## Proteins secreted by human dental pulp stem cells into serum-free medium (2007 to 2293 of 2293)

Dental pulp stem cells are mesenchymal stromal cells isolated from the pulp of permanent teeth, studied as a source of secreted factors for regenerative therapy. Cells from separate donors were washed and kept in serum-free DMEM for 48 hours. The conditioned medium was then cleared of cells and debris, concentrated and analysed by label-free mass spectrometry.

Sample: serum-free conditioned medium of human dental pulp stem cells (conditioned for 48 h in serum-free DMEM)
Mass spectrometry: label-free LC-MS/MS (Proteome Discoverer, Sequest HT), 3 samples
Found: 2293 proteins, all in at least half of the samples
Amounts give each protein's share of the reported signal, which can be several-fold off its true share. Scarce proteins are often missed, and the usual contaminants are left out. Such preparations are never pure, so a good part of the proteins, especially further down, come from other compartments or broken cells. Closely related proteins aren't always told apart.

gene	description	share (ppm)	seen in	annotated in
ARHGEF1	Rho guanine nucleotide exchange factor 1	2.4	2/3	cytoplasm and membrane
NEDD4L	E3 ubiquitin-protein ligase NEDD4-like	2.4	2/3	cytoplasm and Golgi
EXOSC9	Exosome complex component RRP45	2.4	3/3	cytoplasm and nucleus
LIF	Leukemia inhibitory factor	2.4	3/3	secreted
CCDC6	Coiled-coil domain-containing protein 6	2.4	2/3	cytoplasm and cytoskeleton
SSBP1	Single-stranded DNA-binding protein, mitochondrial	2.4	3/3	mitochondrion
ATP6V1D	V-type proton ATPase subunit D	2.3	3/3	membrane and cytoplasmic vesicle
UACA	Uveal autoantigen with coiled-coil domains and ankyrin repeats	2.3	3/3	nucleus and cytoplasm
CCDC50	Coiled-coil domain-containing protein 50	2.3	3/3	cytoplasm
CADM1	Cell adhesion molecule 1	2.3	2/3	cell membrane and synapse
NAE1	NEDD8-activating enzyme E1 regulatory subunit	2.3	3/3	cell membrane
COPG2	Coatomer subunit gamma-2	2.3	3/3	cytoplasm and cytosol
NUDT1	Oxidized purine nucleoside triphosphate hydrolase	2.3	3/3	cytoplasm and cytosol
C12orf57	Protein C10	2.3	3/3	cytoplasm
ALDH16A1	Aldehyde dehydrogenase family 16 member A1	2.3	3/3	
TPBG	Trophoblast glycoprotein	2.3	3/3	cell membrane
AP3M1	AP-3 complex subunit mu-1	2.2	3/3	Golgi and cytoplasmic vesicle membrane
AGT	Angiotensinogen	2.2	2/3	secreted
UBE2O	(E3-independent) E2 ubiquitin-conjugating enzyme	2.2	3/3	cytoplasm and nucleus
P3H3	Prolyl 3-hydroxylase 3	2.2	3/3	endoplasmic reticulum
MAP3K20	Mitogen-activated protein kinase kinase kinase 20	2.2	3/3	cytoplasm and nucleus
ADISSP	Adipose-secreted signaling protein	2.2	3/3	secreted
CCAR2	Cell cycle and apoptosis regulator protein 2	2.2	3/3	nucleus and cytoplasm
DMD	Dystrophin	2.2	3/3	cell membrane and sarcolemma
BHMT	Betaine--homocysteine S-methyltransferase 1	2.2	3/3	cytoplasm and cytosol
EIF2B1	Translation initiation factor eIF2B subunit alpha	2.2	2/3	cytoplasm and cytosol
PPCS	Phosphopantothenate--cysteine ligase	2.2	3/3	
HIBCH	3-hydroxyisobutyryl-CoA hydrolase, mitochondrial	2.2	3/3	mitochondrion
ADAMTS5	A disintegrin and metalloproteinase with thrombospondin motifs 5	2.2	3/3	secreted and extracellular space
GMPS	GMP synthase [glutamine-hydrolyzing]	2.2	3/3	cytoplasm and cytosol
FNTA	Protein farnesyltransferase/geranylgeranyltransferase type-1 subunit alpha	2.2	3/3	
MAP2K1	Dual specificity mitogen-activated protein kinase kinase 1	2.2	3/3	cytoplasm and cytoskeleton
CYFIP1	Cytoplasmic FMR1-interacting protein 1	2.1	2/3	cytoplasm and perinuclear region
MAPRE2	Microtubule-associated protein RP/EB family member 2	2.1	3/3	cytoplasm and cytoskeleton
UNC45A	Protein unc-45 homolog A	2.1	2/3	cytoplasm and perinuclear region
BABAM1	BRISC and BRCA1-A complex member 1	2.1	3/3	cytoplasm and nucleus
RHOC	Rho-related GTP-binding protein RhoC	2.1	2/3	cell membrane and cleavage furrow
AGL	Glycogen debranching enzyme	2.1	3/3	cytoplasm
PACSIN3	Protein kinase C and casein kinase substrate in neurons protein 3	2.1	3/3	cytoplasm and cell membrane
TBC1D23	TBC1 domain family member 23	2.1	2/3	Golgi and cytoplasmic vesicle
VARS1	Valine--tRNA ligase	2.1	3/3	
PCYT1A	Choline-phosphate cytidylyltransferase A	2.1	2/3	cytoplasm and cytosol
NPLOC4	Nuclear protein localization protein 4 homolog	2.1	3/3	cytoplasm and cytosol
AGO1	Protein argonaute-1	2	3/3	cytoplasm and p-body
RIC8A	Chaperone Ric-8A	2	3/3	cytoplasm and cell cortex
CUL4A	Cullin-4A	2	3/3	
ACE	Angiotensin-converting enzyme	2	3/3	cell membrane and cytoplasm
CFAP20	Cilia- and flagella-associated protein 20	2	3/3	nucleus and cytoplasm
ZFR	Zinc finger RNA-binding protein	2	3/3	nucleus and cytoplasm
AP3D1	AP-3 complex subunit delta-1	2	2/3	cytoplasm and Golgi
SRP54	Signal recognition particle subunit SRP54	2	3/3	nucleus and cytoplasm
EPB41L3	Band 4.1-like protein 3	2	3/3	cytoplasm and cytoskeleton
SORT1	Sortilin	2	2/3	Golgi and endosome membrane
SEC24D	Protein transport protein Sec24D	2	3/3	cytoplasmic vesicle and copii-coated vesicle membrane
TRIM2	Tripartite motif-containing protein 2	2	3/3	cytoplasm
MCAM	Cell surface glycoprotein MUC18	1.9	2/3	membrane
FIP1L1	Pre-mRNA 3'-end-processing factor FIP1	1.9	3/3	nucleus
THYN1	Thymocyte nuclear protein 1	1.9	2/3	nucleus
SNX2	Sorting nexin-2	1.9	3/3	early endosome membrane and cell projection
DRAP1	Dr1-associated corepressor	1.9	2/3	nucleus
UQCC2	Ubiquinol-cytochrome c reductase complex assembly factor 2	1.9	3/3	mitochondrion
BRK1	Protein BRICK1	1.9	2/3	cytoplasm and cytoskeleton
AKAP8L	A-kinase anchor protein 8-like	1.9	3/3	nucleus and pml body
SEMA3A	Semaphorin-3A	1.9	3/3	secreted
PHLDB1	Pleckstrin homology-like domain family B member 1	1.9	3/3	
EPHA2	Ephrin type-A receptor 2	1.8	3/3	cell membrane and cell projection
ROCK1	Rho-associated protein kinase 1	1.8	3/3	cytoplasm and cytoskeleton
RAB14	Ras-related protein Rab-14	1.8	3/3	recycling endosome and early endosome membrane
MMP11	Stromelysin-3	1.8	2/3	secreted and extracellular space
PFKL	ATP-dependent 6-phosphofructokinase, liver type	1.8	3/3	cytoplasm
LAMA3	Laminin subunit alpha-3	1.8	3/3	secreted and extracellular space
ITGB5	Integrin beta-5	1.8	3/3	cell membrane
EMILIN2	EMILIN-2	1.8	2/3	secreted and extracellular space
SRP68	Signal recognition particle subunit SRP68	1.8	3/3	cytoplasm and nucleus
NDUFA8	NADH dehydrogenase [ubiquinone] 1 alpha subcomplex subunit 8	1.8	3/3	mitochondrion
BAG6	Large proline-rich protein BAG6	1.8	2/3	cytoplasm and cytosol
CHST15	Carbohydrate sulfotransferase 15	1.8	3/3	Golgi
DDX23	Probable ATP-dependent RNA helicase DDX23	1.7	3/3	nucleus and chromosome
VPS33A	Vacuolar protein sorting-associated protein 33A	1.7	3/3	cytoplasmic vesicle and late endosome membrane
EHBP1	EH domain-binding protein 1	1.7	3/3	cytoplasm and membrane
MMP10	Stromelysin-2	1.7	2/3	secreted and extracellular space
PPP1R8	Nuclear inhibitor of protein phosphatase 1	1.7	3/3	nucleus and cytoplasm
DRG1	Developmentally-regulated GTP-binding protein 1	1.7	3/3	nucleus and cytoplasm
TMED4	Transmembrane emp24 domain-containing protein 4	1.7	2/3	endoplasmic reticulum
CDK6	Cyclin-dependent kinase 6	1.7	3/3	cytoplasm and nucleus
STAT3	Signal transducer and activator of transcription 3	1.7	2/3	cytoplasm and nucleus
ASS1	Argininosuccinate synthase	1.7	3/3	cytoplasm and cytosol
SNAP23	Synaptosomal-associated protein 23	1.7	3/3	cell membrane and synapse
FURIN	Furin	1.7	3/3	Golgi and cell membrane
KANK2	KN motif and ankyrin repeat domain-containing protein 2	1.7	3/3	cytoplasm and mitochondrion
XXYLT1	Xyloside xylosyltransferase 1	1.7	3/3	endoplasmic reticulum
SEZ6L2	Seizure 6-like protein 2	1.7	3/3	cell membrane and endoplasmic reticulum
NFYC	Nuclear transcription factor Y subunit gamma	1.7	3/3	nucleus
SLIT3	Slit homolog 3 protein	1.7	3/3	secreted
CHMP1B	Charged multivesicular body protein 1b	1.7	2/3	cytoplasm and cytosol
AMIGO2	Amphoterin-induced protein 2	1.6	3/3	cell membrane and nucleus
PRPSAP2	Phosphoribosyl pyrophosphate synthase-associated protein 2	1.6	3/3	
TTYH3	Protein tweety homolog 3	1.6	3/3	cell membrane
HOOK3	Protein Hook homolog 3	1.6	3/3	cytoplasm and cytoskeleton
PCDHGA10	Protocadherin gamma-A10	1.6	2/3	cell membrane
GBP2	Guanylate-binding protein 2	1.6	3/3	cytoplasmic vesicle membrane and Golgi
COL8A2	Collagen alpha-2(VIII) chain	1.6	2/3	secreted and extracellular space
DDX3X	ATP-dependent RNA helicase DDX3X	1.6	2/3	cell membrane and nucleus
TRIM16	Tripartite motif-containing protein 16	1.6	3/3	cytoplasm
SRP72	Signal recognition particle subunit SRP72	1.6	3/3	cytoplasm and endoplasmic reticulum
NUDT16	U8 snoRNA-decapping enzyme	1.6	3/3	nucleus and nucleoplasm
LY96	Lymphocyte antigen 96	1.6	2/3	secreted and extracellular space
MAPK3	Mitogen-activated protein kinase 3	1.6	3/3	cytoplasm and nucleus
SULF1	Extracellular sulfatase Sulf-1	1.6	2/3	endoplasmic reticulum and Golgi
PCBD2	Pterin-4-alpha-carbinolamine dehydratase 2	1.6	3/3	
GNAS	Guanine nucleotide-binding protein G(s) subunit alpha isoforms XLas	1.6	2/3	cell membrane and apical cell membrane
RAD21	Double-strand-break repair protein rad21 homolog	1.6	3/3	nucleus and chromosome
FBLIM1	Filamin-binding LIM protein 1	1.6	2/3	cell junction and focal adhesion
PDXP	Chronophin	1.6	3/3	cytoplasm and cytosol
GATD1	Glutamine amidotransferase-like class 1 domain-containing protein 1	1.5	2/3	secreted and early endosome
TAF15	TATA-binding protein-associated factor 2N	1.5	2/3	nucleus and cytoplasm
TGFB1I1	Transforming growth factor beta-1-induced transcript 1 protein	1.5	3/3	cell junction and focal adhesion
GALNT4	Polypeptide N-acetylgalactosaminyltransferase 4	1.5	2/3	Golgi
RAB2A	Ras-related protein Rab-2A	1.5	3/3	endoplasmic reticulum and melanosome
PI16	Peptidase inhibitor 16	1.5	3/3	secreted
APRT	Adenine phosphoribosyltransferase	1.5	3/3	cytoplasm
SHFL	Shiftless antiviral inhibitor of ribosomal frameshifting protein	1.5	2/3	cytoplasm and nucleus
KIAA1217	Sickle tail protein homolog	1.5	3/3	cytoplasm and cytoskeleton
PCK2	Phosphoenolpyruvate carboxykinase [GTP], mitochondrial	1.5	3/3	mitochondrion
KCMF1	E3 ubiquitin-protein ligase KCMF1	1.5	3/3	cytoplasm and late endosome
RPUSD2	Pseudouridylate synthase RPUSD2	1.5	3/3	
TUBGCP2	Gamma-tubulin complex component 2	1.5	3/3	cytoplasm and cytoskeleton
DVL2	Segment polarity protein dishevelled homolog DVL-2	1.5	3/3	cell membrane and cytoplasm
PPP4C	Serine/threonine-protein phosphatase 4 catalytic subunit	1.5	2/3	cytoplasm and nucleus
ATL3	Atlastin-3	1.5	2/3	endoplasmic reticulum
RNF2	E3 ubiquitin-protein ligase RING2	1.4	2/3	nucleus and cytoplasm
NTN4	Netrin-4	1.4	3/3	secreted and extracellular space
CHPF2	Chondroitin sulfate glucuronyltransferase	1.4	3/3	Golgi
LSM14A	Protein LSM14 homolog A	1.4	3/3	cytoplasm and p-body
PXN	Paxillin	1.4	3/3	cytoplasm and cytoskeleton
KPNA6	Importin subunit alpha-7	1.4	3/3	
B3GALNT1	UDP-GalNAc:beta-1,3-N-acetylgalactosaminyltransferase 1	1.4	3/3	Golgi
UBA5	Ubiquitin-like modifier-activating enzyme 5	1.4	3/3	cytoplasm and nucleus
DPP9	Dipeptidyl peptidase 9	1.4	2/3	cytoplasm and cytosol
RPL36	Large ribosomal subunit protein eL36	1.3	2/3	cytoplasm and cytosol
NUDCD3	NudC domain-containing protein 3	1.3	2/3	
NDST1	Bifunctional heparan sulfate N-deacetylase/N-sulfotransferase 1	1.3	3/3	Golgi
STRN	Striatin	1.3	3/3	cytoplasm and membrane
CTNNBL1	Beta-catenin-like protein 1	1.3	3/3	nucleus and cytoplasm
GOLGB1	Golgin subfamily B member 1	1.3	3/3	Golgi
SRA1	Steroid receptor RNA activator 1	1.3	2/3	nucleus and cytoplasm
ADAR	Double-stranded RNA-specific adenosine deaminase	1.3	3/3	cytoplasm and nucleus
CAPS	Calcyphosin	1.3	2/3	cytoplasm
NCAPH	Condensin complex subunit 2	1.3	3/3	nucleus and cytoplasm
DCHS1	Protocadherin-16	1.2	2/3	cell membrane
NOL3	Nucleolar protein 3	1.2	3/3	nucleus and nucleolus
GSTM1	Glutathione S-transferase Mu 1	1.2	3/3	cytoplasm
PARP4	Protein mono-ADP-ribosyltransferase PARP4	1.2	3/3	cytoplasm and nucleus
GMFG	Glia maturation factor gamma	1.2	2/3	
NEK9	Serine/threonine-protein kinase Nek9	1.2	2/3	cytoplasm and nucleus
GALNT1	Polypeptide N-acetylgalactosaminyltransferase 1	1.2	2/3	Golgi and secreted
CD14	Monocyte differentiation antigen CD14	1.2	2/3	cell membrane and secreted
WASHC2C	WASH complex subunit 2C	1.2	3/3	early endosome membrane and cell membrane
ITGA6	Integrin alpha-6	1.2	3/3	cell membrane
SNX5	Sorting nexin-5	1.2	2/3	endosome and early endosome
GABARAPL1	Gamma-aminobutyric acid receptor-associated protein-like 1	1.2	3/3	cytoplasmic vesicle and autophagosome
CAMK2G	Calcium/calmodulin-dependent protein kinase type II subunit gamma	1.2	3/3	sarcoplasmic reticulum membrane
PAPSS2	Bifunctional 3'-phosphoadenosine 5'-phosphosulfate synthase 2	1.2	3/3	
SMC3	Structural maintenance of chromosomes protein 3	1.2	3/3	nucleus and chromosome
SH3GLB2	Endophilin-B2	1.2	3/3	cytoplasm
MYL6B	Myosin light chain 6B	1.2	3/3	
ATP6V1C1	V-type proton ATPase subunit C 1	1.2	3/3	cytoplasmic vesicle and secretory vesicle
DDX5	Probable ATP-dependent RNA helicase DDX5	1.2	3/3	nucleus and nucleolus
DGCR2	Integral membrane protein DGCR2/IDD	1.1	3/3	membrane
EPS8L2	Epidermal growth factor receptor kinase substrate 8-like protein 2	1.1	2/3	cytoplasm and cell projection
JAM3	Junctional adhesion molecule C	1.1	2/3	cell membrane and cell junction
PPL	Periplakin	1.1	3/3	cell junction and desmosome
SF3B6	Splicing factor 3B subunit 6	1.1	2/3	nucleus
MPDZ	Multiple PDZ domain protein	1.1	3/3	cell membrane and apical cell membrane
AHNAK2	Protein AHNAK2	1.1	2/3	nucleus
UBE3A	Ubiquitin-protein ligase E3A	1.1	2/3	cytoplasm and nucleus
VPS26B	Vacuolar protein sorting-associated protein 26B	1.1	3/3	cytoplasm and membrane
ALDH1A3	Retinaldehyde dehydrogenase 3	1.1	2/3	cytoplasm
POGLUT2	Protein O-glucosyltransferase 2	1.1	3/3	endoplasmic reticulum
ALPL	Alkaline phosphatase, tissue-nonspecific isozyme	1.1	3/3	cell membrane and extracellular vesicle membrane
EHBP1L1	EH domain-binding protein 1-like protein 1	1.1	3/3	endosome
INA	Alpha-internexin	1.1	3/3	
SEMA6D	Semaphorin-6D	1.1	3/3	cell membrane and cytoplasm
CDCP1	CUB domain-containing protein 1	1.1	2/3	cell membrane and secreted
ESAM	Endothelial cell-selective adhesion molecule	1.1	2/3	cell junction and adherens junction
AGO3	Protein argonaute-3	1	3/3	cytoplasm and p-body
WDR44	WD repeat-containing protein 44	1	3/3	cytoplasm and cytosol
FLOT2	Flotillin-2	1	3/3	cell membrane and membrane
WFDC1	WAP four-disulfide core domain protein 1	1	2/3	secreted
MEI4	Meiosis-specific protein MEI4	1	3/3	chromosome
PPP4R1	Serine/threonine-protein phosphatase 4 regulatory subunit 1	1	3/3	
SIRPB1	Signal-regulatory protein beta-1 isoform 3	1	2/3	membrane
ENDOD1	Endonuclease domain-containing 1 protein	1	3/3	secreted
MEGF6	Multiple epidermal growth factor-like domains protein 6	0.99	2/3	secreted
STX10	Syntaxin-10	0.99	2/3	Golgi
GDF6	Growth/differentiation factor 6	0.98	3/3	secreted
TNFRSF10B	Tumor necrosis factor receptor superfamily member 10B	0.97	3/3	membrane
CHMP4A	Charged multivesicular body protein 4a	0.97	2/3	cytoplasmic vesicle membrane and late endosome membrane
H6PD	GDH/6PGL endoplasmic bifunctional protein	0.97	3/3	endoplasmic reticulum
BTN2A1	Butyrophilin subfamily 2 member A1	0.96	3/3	membrane
TGFB3	Transforming growth factor beta-3 proprotein	0.96	3/3	secreted and extracellular space
SMC1A	Structural maintenance of chromosomes protein 1A	0.95	3/3	nucleus and chromosome
CEMIP2	Cell surface hyaluronidase CEMIP2	0.95	2/3	cell membrane
PCSK5	Proprotein convertase subtilisin/kexin type 5	0.95	3/3	secreted and endomembrane system
UBQLN4	Ubiquilin-4	0.94	3/3	nucleus and cytoplasm
DNAJA2	DnaJ homolog subfamily A member 2	0.9	2/3	membrane
PLXNA3	Plexin-A3	0.89	2/3	cell membrane
ABHD10	Palmitoyl-protein thioesterase ABHD10, mitochondrial	0.89	3/3	mitochondrion
TCOF1	Treacle protein	0.87	3/3	nucleus and nucleolus
CD2AP	CD2-associated protein	0.87	2/3	cytoplasm and cytoskeleton
COMMD8	COMM domain-containing protein 8	0.87	3/3	cytoplasm and nucleus
SMTN	Smoothelin	0.87	2/3	cytoplasm and cytoskeleton
P3H4	Endoplasmic reticulum protein SC65	0.85	3/3	endoplasmic reticulum
COMT	Catechol O-methyltransferase	0.85	3/3	cytoplasm and cell membrane
VPS37C	Vacuolar protein sorting-associated protein 37C	0.84	3/3	late endosome membrane
FAM98B	Protein FAM98B	0.83	3/3	nucleus and cytoplasm
GPNMB	Transmembrane glycoprotein NMB	0.83	3/3	cell membrane and melanosome membrane
SRGAP1	SLIT-ROBO Rho GTPase-activating protein 1	0.83	3/3	
FMR1	Fragile X messenger ribonucleoprotein 1	0.82	3/3	cytoplasm and cytoplasmic ribonucleoprotein granule
MPST	3-mercaptopyruvate sulfurtransferase	0.82	2/3	cytoplasm and mitochondrion
PAK1	Serine/threonine-protein kinase PAK 1	0.81	3/3	cytoplasm and cell junction
KPNA2	Importin subunit alpha-1	0.8	3/3	cytoplasm and nucleus
LUZP1	Leucine zipper protein 1	0.79	2/3	cytoplasm and cytoskeleton
CP	Ceruloplasmin	0.77	2/3	secreted
RAPGEF3	Rap guanine nucleotide exchange factor 3	0.76	2/3	endomembrane system
RFTN1	Raftlin	0.76	2/3	cell membrane and cytoplasm
SMARCC1	SWI/SNF complex subunit SMARCC1	0.76	2/3	nucleus and cytoplasm
DHX38	Pre-mRNA-splicing factor ATP-dependent RNA helicase PRP16	0.74	2/3	nucleus
OSGEP	tRNA N6-adenosine threonylcarbamoyltransferase	0.73	2/3	cytoplasm and nucleus
SPAG9	C-Jun-amino-terminal kinase-interacting protein 4	0.73	2/3	cytoplasm and perinuclear region
GCLC	Glutamate--cysteine ligase catalytic subunit	0.73	2/3	
KAZALD1	Kazal-type serine protease inhibitor domain-containing protein 1	0.72	2/3	secreted and extracellular space
IMMT	MICOS complex subunit MIC60	0.72	2/3	mitochondrion
FRAS1	Extracellular matrix organizing protein FRAS1	0.72	2/3	cell membrane
TXNRD2	Thioredoxin reductase 2, mitochondrial	0.72	3/3	mitochondrion
VAMP7	Vesicle-associated membrane protein 7	0.72	2/3	cytoplasmic vesicle and secretory vesicle membrane
EIF2B2	Translation initiation factor eIF2B subunit beta	0.71	2/3	cytoplasm and cytosol
RRP9	U3 small nucleolar RNA-interacting protein 2	0.71	2/3	nucleus and nucleolus
FLT1	Vascular endothelial growth factor receptor 1	0.69	3/3	cell membrane and endosome
LFNG	Beta-1,3-N-acetylglucosaminyltransferase lunatic fringe	0.67	3/3	Golgi
BRD3	Bromodomain-containing protein 3	0.67	2/3	nucleus and chromosome
NMT2	Glycylpeptide N-tetradecanoyltransferase 2	0.66	3/3	cytoplasm and membrane
KYNU	Kynureninase	0.64	2/3	cytoplasm and cytosol
LMOD1	Leiomodin-1	0.63	3/3	cytoplasm and myofibril
ACAA1	3-ketoacyl-CoA thiolase, peroxisomal	0.61	3/3	peroxisome
RPS4Y2	Small ribosomal subunit protein eS4, Y isoform 2	0.6	2/3	
GIT1	ARF GTPase-activating protein GIT1	0.58	2/3	cytoplasm and synapse
PCM1	Pericentriolar material 1 protein	0.58	3/3	cytoplasm and cytoskeleton
FEN1	Flap endonuclease 1	0.57	2/3	nucleus and nucleolus
CCN3	CCN family member 3	0.57	3/3	secreted and cytoplasm
STAM2	Signal transducing adapter molecule 2	0.57	2/3	cytoplasm and early endosome membrane
NDNF	Protein NDNF	0.55	2/3	secreted
RAP1A	Ras-related protein Rap-1A	0.54	2/3	cell membrane and cytoplasm
SEC23B	Protein transport protein Sec23B	0.53	2/3	cytoplasmic vesicle and copii-coated vesicle membrane
MAPK9	Mitogen-activated protein kinase 9	0.51	2/3	cytoplasm and nucleus
PSG11	Pregnancy-specific beta-1-glycoprotein 11	0.5	2/3	secreted
ANXA3	Annexin A3	0.49	2/3	
DNM1	Dynamin-1	0.49	3/3	cell membrane and membrane
STX2	Syntaxin-2	0.48	2/3	membrane
HNRNPH2	Heterogeneous nuclear ribonucleoprotein H2	0.46	2/3	nucleus and nucleoplasm
BCAR1	Breast cancer anti-estrogen resistance protein 1	0.44	2/3	cell junction and focal adhesion
TSC22D1	TSC22 domain family protein 1	0.43	2/3	cytoplasm and nucleus
CHRDL1	Chordin-like protein 1	0.42	2/3	secreted
ACP1	Low molecular weight phosphotyrosine protein phosphatase	0.4	2/3	cytoplasm
EPS8	Epidermal growth factor receptor kinase substrate 8	0.36	3/3	cytoplasm and cell cortex
HADHA	Trifunctional enzyme subunit alpha, mitochondrial	0.35	2/3	mitochondrion
EFCAB14	EF-hand calcium-binding domain-containing protein 14	0.33	2/3	
GNPDA2	Glucosamine-6-phosphate deaminase 2	0.33	3/3	cytoplasm
NISCH	Nischarin	0.33	2/3	cell membrane and cytoplasm
SYNE1	Nesprin-1	0.33	2/3	nucleus and cytoplasm
AKR1C2	Aldo-keto reductase family 1 member C2	0.31	2/3	cytoplasm and cytosol
C1orf198	Uncharacterized protein C1orf198	0.31	2/3	cytoplasm
PKDCC	Extracellular tyrosine-protein kinase PKDCC	0.31	2/3	secreted and Golgi
PDIA5	Protein disulfide-isomerase A5	0.3	2/3	endoplasmic reticulum
LAMA1	Laminin subunit alpha-1	0.28	2/3	secreted and extracellular space
PPT2	Lysosomal thioesterase PPT2	0.28	2/3	lysosome
GNAI3	Guanine nucleotide-binding protein G(i) subunit alpha-3	0.28	3/3	cytoplasm and cell membrane
SMOC1	SPARC-related modular calcium-binding protein 1	0.26	2/3	secreted and extracellular space
ARSJ	Arylsulfatase J	0.24	2/3	secreted
GALNT16	Polypeptide N-acetylgalactosaminyltransferase 16	0.19	2/3	Golgi
PLS1	Plastin-1	0.14	3/3	cytoplasm and cell projection
HK2	Hexokinase-2	0.1	2/3	mitochondrion and cytoplasm
EHD4	EH domain-containing protein 4	0.1	3/3	early endosome membrane and recycling endosome membrane
MTREX	Exosome RNA helicase MTR4	0.087	3/3	nucleus and nucleoplasm
PRKDC	DNA-dependent protein kinase catalytic subunit	0.08	3/3	nucleus and nucleolus
LRP6	Low-density lipoprotein receptor-related protein 6	0.058	2/3	cell membrane and endoplasmic reticulum
GASK1B	Golgi-associated kinase 1B	0.028	3/3	Golgi